**Hordeum vulgare Uncharacterized protein (M0XWV3)**

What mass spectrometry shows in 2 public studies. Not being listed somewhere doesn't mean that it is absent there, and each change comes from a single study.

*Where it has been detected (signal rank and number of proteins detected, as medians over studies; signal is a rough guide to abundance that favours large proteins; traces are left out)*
- root; rank 280 of 1900 (1 study)
- root tip; rank 460 of 3900 (1 study)
- shoot; rank 320 of 1800 (1 study)

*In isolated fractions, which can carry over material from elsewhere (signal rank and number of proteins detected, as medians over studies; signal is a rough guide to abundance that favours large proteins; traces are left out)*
- root tip, chromosome-depleted fraction; rank 440 of 4200 (1 study)
- root tip, chromosomes; rank 400 of 3400 (1 study)